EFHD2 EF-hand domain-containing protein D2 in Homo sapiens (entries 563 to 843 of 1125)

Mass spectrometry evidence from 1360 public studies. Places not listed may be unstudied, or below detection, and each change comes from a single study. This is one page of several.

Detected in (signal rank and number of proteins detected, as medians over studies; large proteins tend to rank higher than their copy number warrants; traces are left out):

synovial membrane [rank 1900 of 7000 (1 study)]
cultured adipocytes [rank 1800 of 6000 (1 study)]
Caco-2 cells (Homo sapiens with Severe acute respiratory syndrome coronavirus 2) [rank 1600 of 5100 (4 studies, 1100 to 1900)]
HFF-1 cells (Homo sapiens with Human betaherpesvirus 5) [rank 1600 of 5100 (1 study)]
RD cells (Homo sapiens with Enterovirus A71) [rank 1200 of 2600 (1 study)]
HFE cells [rank 950 of 1700 (1 study)]
astrocytes [rank 1500 of 4000 (3 studies, 1400 to 2000)]
RT-112 cells [rank 1200 of 2600 (2 studies, 760 to 1600)]
astrocytes (Homo sapiens with Human immunodeficiency virus 1 with Severe acute respiratory syndrome coronavirus 2) [rank 1700 of 5600 (1 study)]
RMG-1 cells [rank 1200 of 2500 (1 study)]
HEK293 cells [rank 1800 of 6100 (43 studies, middle half 1400 to 2300)]
LN-229 cells [rank 1200 of 2900 (1 study)]
SUIT-2 cells [rank 1200 of 2500 (1 study)]
high-grade glioma [rank 1400 of 3500 (2 studies, 1000 to 1700)]
NCI-H23 cells [rank 1700 of 5400 (2 studies, 1500 to 2000)]
HEK293T cells [rank 1800 of 5600 (40 studies, middle half 1400 to 2200)]
mural thrombus [rank 980 of 1700 (1 study)]
C3A cells [rank 1400 of 3400 (1 study)]
left ventricle [rank 1900 of 6700 (2 studies, 1500 to 2300)]
endometrium [rank 1500 of 4000 (1 study)]
HFFF2 cells (Homo sapiens with Human betaherpesvirus 5) [rank 1900 of 6800 (1 study)]
lung airway cells [rank 910 of 1500 (1 study)]
brain organoids (Homo sapiens with Oropouche virus) [rank 1700 of 5200 (1 study)]
HPDE cells [rank 1200 of 2500 (1 study)]
HFF-1 cells [rank 1600 of 4700 (4 studies, 620 to 1800)]
hepatic stellate cells [rank 1900 of 6400 (1 study)]
OVCAR-3 cells [rank 2300 of 8700 (2 studies, 1400 to 3100)]
HepG2 cells [rank 1900 of 5800 (21 studies, middle half 1300 to 2300)]
prostate cancer organoids [rank 2000 of 7100 (1 study)]
urothelial tumoroids [rank 1500 of 3800 (1 study)]
air-liquid interface bronchial epithelial cultures (Homo sapiens with Rhinovirus C) [rank 1100 of 1900 (1 study)]
iPSC-derived neuronal cells [rank 2100 of 7600 (1 study)]
Caco-2 cells [rank 1800 of 5200 (5 studies, 1600 to 2200)]
pancreatic β-like cell spheroids [rank 1200 of 2400 (1 study)]
kidney cortex [rank 1500 of 3600 (2 studies, 380 to 2500)]
Expi293F cells [rank 1400 of 3400 (1 study)]
skin tumor [rank 2000 of 6500 (1 study)]
placenta [rank 980 of 1600 (3 studies, 950 to 1700)]
NCH82 cells [rank 1200 of 2600 (1 study)]
HepAD38 cells [rank 1600 of 4400 (1 study)]
OVSAHO cells [rank 1700 of 5000 (1 study)]
pelvis bone marrow [rank 1800 of 5500 (1 study)]
kidney tubular epithelial cells [rank 2400 of 9200 (1 study)]
HK-2 cells [rank 1700 of 4600 (2 studies, 770 to 2600)]
MCF-7 cells [rank 1900 of 5900 (23 studies, middle half 1500 to 2400)]
bone marrow mesenchymal stromal cells [rank 1700 of 4800 (2 studies, 1300 to 2200)]
osteosarcoma cells [rank 2100 of 7100 (1 study)]
visceral adipose tissue [rank 1200 of 2500 (1 study)]
ARPE-19 cells [rank 2000 of 6600 (2 studies, 1800 to 2200)]
T-REx-293 cells [rank 2100 of 7100 (2 studies, 1700 to 2600)]
liver spheroids [rank 1900 of 5900 (1 study)]
NUGC cells [rank 1200 of 2200 (1 study)]
Ewing sarcoma xenograft tumors (Homo sapiens with Mus musculus) [rank 1900 of 5600 (1 study)]
HCCLM3 cells [rank 1900 of 5800 (1 study)]
prostate cancer cells [rank 2100 of 7100 (3 studies, 1100 to 2300)]
MM.1S cells [rank 1900 of 5600 (8 studies, middle half 1700 to 2300)]
293T cells (Homo sapiens with Severe acute respiratory syndrome coronavirus 2) [rank 2200 of 7600 (1 study)]
1BR3-hTERT cells [rank 2200 of 7400 (1 study)]
organotypic epidermis [rank 2100 of 6700 (1 study)]
CaOV3 cells [rank 1800 of 5000 (1 study)]
metastatic tumor [rank 1200 of 2100 (1 study)]
medulloblastoma tumor [rank 2300 of 8300 (1 study)]
iPSC-derived cardiomyocytes [rank 2100 of 6500 (3 studies, 2000 to 2300)]
neuroepithelial stem cells [rank 1500 of 3200 (1 study)]
choroid plexus organoids [rank 2000 of 6300 (1 study)]
293T cells [rank 2200 of 7600 (1 study)]
iPSC-derived midbrain dopaminergic neurons [rank 2100 of 6800 (2 studies, 1800 to 2400)]
HPNE cells [rank 1800 of 4900 (1 study)]
MCF7 and T47D cells [rank 2200 of 7400 (1 study)]
appendix [rank 1200 of 2000 (1 study)]
infrarenal aorta [rank 1300 of 2300 (1 study)]
mesangial cells [rank 2200 of 6800 (1 study)]
femoral artery [rank 1600 of 3600 (1 study)]
HEL92.1.7 cells [rank 2000 of 5800 (1 study)]
NUGC-4 cells [rank 1300 of 2300 (1 study)]
urine [rank 1300 of 2300 (1 study)]
OCI-Ly1 cells [rank 2400 of 7900 (1 study)]
patient-derived glioblastoma cells [rank 1700 of 4100 (1 study)]
22Rv1 cells [rank 2000 of 5600 (6 studies, 1200 to 3000)]
NBL-S cells [rank 1700 of 3900 (1 study)]
NCI-H1568 cells [rank 2300 of 7200 (1 study)]
AMO-1 cells [rank 1700 of 3900 (2 studies, 660 to 2700)]
NB1 cells [rank 2500 of 8300 (2 studies, 1800 to 3100)]
PL45 cells [rank 1300 of 2500 (1 study)]
pluripotent stem cells [rank 2000 of 5600 (1 study)]
trigeminal ganglion [rank 1300 of 2300 (1 study)]
CHME3 cells [rank 1700 of 3800 (1 study)]
anus [rank 1400 of 2600 (1 study)]
cytotrophoblast progenitor cells [rank 1500 of 2900 (1 study)]
SCaBER cells [rank 2000 of 5400 (1 study)]
iPSC-derived midbrain progenitor cells [rank 2300 of 6700 (1 study)]
SK-BR-3 cells [rank 2100 of 5600 (3 studies, 1300 to 3400)]
olfactory bulb [rank 1600 of 3000 (2 studies, 1500 to 1600)]
iPSC-derived neural cells [rank 2600 of 8300 (1 study)]
RERF-LC-KJ cells [rank 1600 of 3300 (1 study)]
HLE-B3 cells [rank 1900 of 4600 (1 study)]
NCI-H838 cells [rank 1600 of 3100 (1 study)]
OVCAR-8 cells [rank 2200 of 6000 (3 studies, 1100 to 2600)]
left ventricle myocardium [rank 1500 of 2800 (1 study)]
thyroid [rank 1300 of 1900 (2 studies, 1200 to 1300)]
glioblastoma tumor [rank 1600 of 3100 (1 study)]
kidney tubules [rank 2000 of 5000 (1 study)]
dermis [rank 1500 of 2500 (2 studies, 1400 to 1500)]
hepatocytes [rank 1900 of 4500 (5 studies, 1300 to 2800)]
A1847 cells [rank 1900 of 4400 (1 study)]
bone marrow reticulocytes [rank 1200 of 1700 (1 study)]
HFFF-TERT fibroblasts (Homo sapiens with Human betaherpesvirus 5) [rank 2400 of 7000 (2 studies, 2200 to 2700)]
SH-SY5Y cells [rank 2500 of 7500 (12 studies, middle half 2000 to 3100)]
skeletal muscle myotubes [rank 1700 of 3400 (2 studies, 1600 to 1800)]
iPSC-derived astrocytes [rank 2400 of 6800 (4 studies, 1500 to 3000)]
coronary artery smooth muscle cells [rank 1800 of 3600 (2 studies, 1300 to 2200)]
seminal vesicle [rank 1300 of 1800 (1 study)]
MDA-MB-435 cells [rank 1300 of 2000 (1 study)]
UPMM2 cells [rank 1600 of 3000 (1 study)]
olfactory mucosa [rank 1700 of 3300 (1 study)]
midbrain organoids [rank 2400 of 6300 (1 study)]
MDA-MB-468 cells [rank 2300 of 6200 (4 studies, 1400 to 3800)]
epithelial cells [rank 1600 of 2900 (1 study)]
TT cells [rank 2700 of 8100 (1 study)]
MCF7-TR cells [rank 1700 of 3100 (1 study)]
sperm [rank 2000 of 4500 (6 studies, 1100 to 4400)]
embryonic stem cells [rank 2500 of 7200 (5 studies, 1700 to 3900)]
SK-N-SH cells (Homo sapiens with Japanese encephalitis virus) [rank 1700 of 3200 (1 study)]
interventricular septum [rank 2200 of 5400 (1 study)]
vertebra bone marrow [rank 2300 of 5400 (1 study)]
medulloblastoma [rank 2700 of 7700 (2 studies, 2300 to 3100)]
epidermis [rank 1500 of 2300 (3 studies, 780 to 1500)]
ovary [rank 1900 of 3600 (2 studies, 1600 to 2100)]
WI-38 cells [rank 1600 of 2500 (1 study)]
neural stem cells [rank 2800 of 8400 (2 studies, 2600 to 3100)]
diffuse intrinsic pontine glioma cells [rank 1800 of 3300 (1 study)]
H9 embryonic stem cells [rank 2100 of 4600 (1 study)]
iPSC-derived cardiac cells [rank 2600 of 6800 (1 study)]
Tig120 fibroblasts [rank 1800 of 3500 (1 study)]
SK-N-SH cells (Homo sapiens with West Nile virus) [rank 1800 of 3200 (1 study)]
MelJuSo cells [rank 2300 of 5000 (2 studies, 900 to 3600)]
PeTa cells [rank 1900 of 3700 (1 study)]
carotid artery [rank 1500 of 2200 (1 study)]
Huh7 cells [rank 2700 of 7400 (9 studies, middle half 1700 to 3200)]
induced pluripotent stem cells [rank 2800 of 7800 (11 studies, middle half 2400 to 3100)]
aortic valve [rank 2000 of 3800 (1 study)]
hTERT-BJ-5ta fibroblasts [rank 1600 of 2300 (1 study)]
osteoblasts [rank 2700 of 7100 (1 study)]
heart left ventricle [rank 2400 of 5500 (3 studies, 1800 to 3400)]
iPSC-derived cortical neurons [rank 2400 of 5500 (2 studies, 2200 to 2600)]
A673 cells [rank 2500 of 5900 (2 studies, 2100 to 3000)]
COR-L24 cells [rank 3000 of 8500 (1 study)]
articular chondrocytes [rank 2800 of 7200 (1 study)]
meibomian gland carcinoma cells [rank 2000 of 3800 (1 study)]
heart [rank 2200 of 4200 (3 studies, 870 to 2900)]
GSC456 glioblastoma stem cells [rank 2800 of 7000 (1 study)]
OMM2.3 cells [rank 1900 of 3300 (1 study)]
proximal tubular epithelial cells [rank 2700 of 6400 (1 study)]
cortical organoids [rank 2300 of 4900 (4 studies, 2000 to 2700)]
myocardium [rank 1800 of 2800 (1 study)]
KMS-34 cells [rank 2300 of 4700 (1 study)]
SK-N-BE(2) cells [rank 2700 of 6600 (2 studies, 1700 to 3800)]
iPS cells [rank 2200 of 4300 (3 studies, 1600 to 2300)]
NCI-H660 cells [rank 3300 of 9500 (1 study)]
SK-N-SH cells [rank 1900 of 3300 (1 study)]
brown adipocytes [rank 1900 of 3100 (1 study)]
KM12L4a cells [rank 2600 of 5600 (1 study)]
MO3.13 cells [rank 1900 of 3100 (1 study)]
anterior lens capsule [rank 2500 of 5500 (1 study)]
UPMM3 cells [rank 1900 of 3200 (1 study)]
stem cell-derived cardiomyocyte aggregates [rank 2200 of 4000 (1 study)]
K029A cells [rank 2800 of 6600 (1 study)]
bile duct [rank 2300 of 4600 (1 study)]
skull bone marrow [rank 2300 of 4300 (1 study)]
WaGa cells (Homo sapiens with Merkel cell polyomavirus) [rank 2200 of 4200 (1 study)]
NCI-H929 cells [rank 3200 of 8500 (1 study)]
lentoid bodies [rank 3300 of 8700 (1 study)]
bone marrow mesenchymal progenitor cells [rank 2100 of 3500 (1 study)]
giant cell tumor of bone cells [rank 3000 of 7000 (1 study)]
RH36 cells [rank 2300 of 4300 (1 study)]
Kasumi-1 cells [rank 2400 of 4500 (3 studies, 2200 to 2400)]
MKL-1 cells (Homo sapiens with Merkel cell polyomavirus) [rank 2200 of 3900 (1 study)]
right atrium [rank 2600 of 5200 (1 study)]
92-1 cells [rank 1900 of 2900 (1 study)]
blood platelets [rank 2300 of 4100 (1 study)]
embryoid bodies [rank 3000 of 7200 (1 study)]
platelets [rank 2100 of 3500 (3 studies, 1900 to 2300)]
frontal lobe [rank 1900 of 2900 (1 study)]
iris [rank 1900 of 2800 (1 study)]
SF188 cells [rank 1900 of 2800 (1 study)]
Hep3B2.1-7 cells [rank 2900 of 6600 (1 study)]
kidney tubulointerstitium [rank 3000 of 6800 (1 study)]
PEO1 cells [rank 2900 of 6300 (1 study)]
iPSC-derived cardiomyocyte differentiation culture [rank 2400 of 4400 (1 study)]
iPSC-derived cardioids [rank 2500 of 4600 (1 study)]
3D bone model [rank 2100 of 3300 (1 study)]
VL-17A cells [rank 2900 of 6100 (1 study)]
cardiac fibroblasts [rank 2300 of 3900 (1 study)]
soleus muscle [rank 2200 of 3600 (1 study)]
placental villi (Homo sapiens with Zika virus) [rank 2100 of 3200 (1 study)]
pancreatic duct-like organoids [rank 2700 of 5200 (2 studies, 2500 to 2900)]
kidney organoids [rank 2200 of 3400 (1 study)]
placental villi [rank 2200 of 3200 (1 study)]
LGG275 astrocytoma cells [rank 2800 of 5300 (1 study)]
MDA-MB-231-LM2 cells [rank 2900 of 5600 (1 study)]
cartilage chondrocytes [rank 2100 of 3100 (1 study)]
Huh7 cells (Homo sapiens with MERS coronavirus) [rank 3200 of 6900 (1 study)]
hepatocyte spheroids [rank 2200 of 3200 (3 studies, 2000 to 2400)]
H4 cells [rank 2800 of 5100 (1 study)]
LNCaP cells [rank 3100 of 6300 (5 studies, 2600 to 3800)]
fibroblasts (Homo sapiens with Human betaherpesvirus 5) [rank 3300 of 6900 (1 study)]
germinal vesicle oocytes [rank 3100 of 6000 (1 study)]
pluripotent stem cell-derived neurons [rank 2600 of 4100 (1 study)]
iPSC-derived neurons [rank 3300 of 6900 (5 studies, 2300 to 4500)]
Huh7 cells (Homo sapiens with SARS coronavirus) [rank 3200 of 6500 (1 study)]
retinal pigment epithelium [rank 3400 of 7100 (1 study)]
cardiac organoids [rank 2600 of 3900 (1 study)]
ChiPS4 cells [rank 2600 of 3900 (1 study)]
iPSC-derived endothelial cells [rank 3500 of 6700 (1 study)]
HSMM-C3 cells [rank 2700 of 4100 (1 study)]
HEL cells [rank 3300 of 5500 (1 study)]
JJN-3 cells [rank 4100 of 8400 (1 study)]
OV231 cells [rank 3900 of 7200 (1 study)]
thoracic aorta [rank 3900 of 6800 (1 study)]
valve interstitial cells [rank 4100 of 7600 (1 study)]
BE(2)-C cells [rank 4100 of 7400 (1 study)]
NT2-D1 cells [rank 3300 of 4800 (1 study)]
Ewing sarcoma cells [rank 4100 of 7300 (1 study)]
KCNR cells [rank 4600 of 8700 (1 study)]
SK-N-BE(2) cells (Homo sapiens with Human alphaherpesvirus 3) [rank 3700 of 5600 (1 study)]
Mast97 cells [rank 5400 of 8700 (1 study)]
mammary xenograft tumor (Homo sapiens with Mus musculus) [rank 5500 of 8100 (1 study)]
MAST109 cells [rank 5800 of 8700 (1 study)]

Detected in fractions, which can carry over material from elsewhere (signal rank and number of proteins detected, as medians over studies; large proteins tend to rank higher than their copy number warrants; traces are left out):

stomach, ultrafiltrate below 10 kDa [rank 91 of 1700 (1 study)]
neutrophils, cytosol [rank 91 of 980 (2 studies, 78 to 100)]
BxPC-3 cells, culture medium [rank 160 of 2600 (1 study)]
HBEC34-KT cells, culture medium [rank 130 of 1400 (1 study)]
BEAS-2B cells, nucleus [rank 220 of 3600 (1 study)]
MDA-MB-231 cells, cytosol [rank 260 of 4200 (1 study)]
neutrophils, neutrophil extracellular traps [rank 110 of 640 (1 study)]
MDA-MB-231 cells, membranes [rank 330 of 4300 (1 study)]
U937 cells, culture medium [rank 240 of 2100 (1 study)]
IMR-90 cells, soluble fraction [rank 520 of 7100 (1 study)]
colorectal cancer cell lines, culture medium [rank 400 of 4100 (1 study)]
pancreatic cancer cell lines, culture medium [rank 410 of 4100 (1 study)]
lung cancer cell lines, culture medium [rank 440 of 4100 (1 study)]
A549 cells, early endosomes (Homo sapiens with Influenza A virus) [rank 590 of 7400 (1 study)]
lung, soluble fraction [rank 360 of 2300 (1 study)]
bronchoalveolar lavage fluid, depleted of abundant proteins [rank 320 of 1700 (1 study)]
NCI-H358 cells in decellularized lung scaffold, extracellular matrix extract (Homo sapiens with Rattus norvegicus) [rank 430 of 3000 (1 study)]
white matter, extracellular vesicles [rank 470 of 3500 (1 study)]
cerebral cortex, synaptoneurosomes [rank 600 of 5400 (1 study)]
cancer-associated fibroblasts, culture medium [rank 530 of 4100 (1 study)]
frontal cortex, aggregate-depleted supernatant [rank 330 of 1500 (1 study)]
N/TERT keratinocytes, cell surface [rank 450 of 2800 (1 study)]
fibroblasts, cytosol [rank 660 of 6100 (1 study)]
fibroblasts, cytosol (Homo sapiens with Murine respirovirus) [rank 660 of 5900 (1 study)]
H2228 cells, culture medium [rank 330 of 1300 (1 study)]
THP-1 macrophages, lipid droplets [rank 360 of 1600 (1 study)]
A431 cells, culture medium [rank 310 of 1100 (1 study)]
LS1034 cells, culture medium [rank 690 of 5700 (1 study)]
PANC-1 cells, culture medium [rank 500 of 2800 (1 study)]
pancreatic ductal adenocarcinoma cells, secretome [rank 540 of 3100 (1 study)]
angular gyrus, sarkosyl-insoluble fraction [rank 840 of 7500 (1 study)]
AMO-1 cells, cell surface [rank 560 of 3300 (1 study)]
JEG-3 cells, extracellular vesicles (Homo sapiens with Zika virus) [rank 390 of 1600 (1 study)]
BEAS-2B cells, cytoplasm [rank 600 of 3800 (1 study)]
MIA PaCa-2 cells, soluble fraction [rank 450 of 2000 (1 study)]
Brodmann area 39 cortex, sarkosyl-insoluble fraction [rank 350 of 1200 (1 study)]
3D bone model, culture medium [rank 480 of 2300 (1 study)]
PLB-985 cells, extracellular vesicles (Homo sapiens with Aspergillus fumigatus) [rank 410 of 1500 (1 study)]
PLB-985 cells, extracellular vesicles [rank 410 of 1500 (1 study)]
JEG-3 cells, extracellular vesicles [rank 430 of 1600 (1 study)]
HEK293T cells, microsomes [rank 860 of 6400 (1 study)]
SW480 cells, culture medium [rank 770 of 5100 (1 study)]
hippocampus, lysis buffer extract [rank 730 of 4300 (1 study)]
MCF-12F cells, mitochondria [rank 520 of 2100 (1 study)]
spinal cord, synaptoneurosomes [rank 840 of 5500 (1 study)]
MDA-MB-231 cells, extracellular vesicles [rank 520 of 2100 (1 study)]
engineered vascular tissue, ECM-enriched extract (guanidine) [rank 1000 of 7800 (1 study)]
BEL-1 cells, cell surface [rank 580 of 2300 (1 study)]
nasal epithelial cells, mucus [rank 780 of 4000 (1 study)]
MDA-MB-231 cells, nucleus [rank 840 of 4600 (1 study)]
HCT116 cells, cytoplasm [rank 650 of 2700 (1 study)]
HUVEC, culture medium [rank 710 of 3100 (1 study)]
BLaER1 cells, chromatin [rank 890 of 4800 (1 study)]